Title: Tmem132c (Transmembrane protein 132C) in Mus musculus

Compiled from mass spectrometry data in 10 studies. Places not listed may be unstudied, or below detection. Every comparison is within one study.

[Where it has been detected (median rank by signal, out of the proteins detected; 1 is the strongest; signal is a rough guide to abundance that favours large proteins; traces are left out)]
blood plasma	rank 580 of 2400 (1 study)
cerebrospinal fluid	rank 1300 of 2200 (3 studies, 650 to 1700)
mIMCD-3 cells	rank 2000 of 4700 (1 study)
blood myeloid cells	rank 2300 of 6000 (1 study)
anterior presomitic mesoderm	rank 3700 of 7500 (1 study)
somites	rank 3900 of 7500 (1 study)
embryo head	rank 4000 of 7400 (1 study)
posterior presomitic mesoderm	rank 4300 of 7400 (1 study)
small intestine	rank 4300 of 6900 (1 study)

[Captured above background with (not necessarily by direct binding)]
biotinylated proteins captured from hippocampal CA1 pyramidal neurons of mice | PSD95 intrabody-TurboID vs control TurboID, wild-type mice, 1 month | quantified only in WT 1m PSD95 (n=4)
biotinylated proteins captured from hippocampal CA1 pyramidal neurons of mice | PSD95 intrabody-TurboID vs control TurboID, wild-type mice, 6 months | quantified only in WT 6m PSD95 (n=4)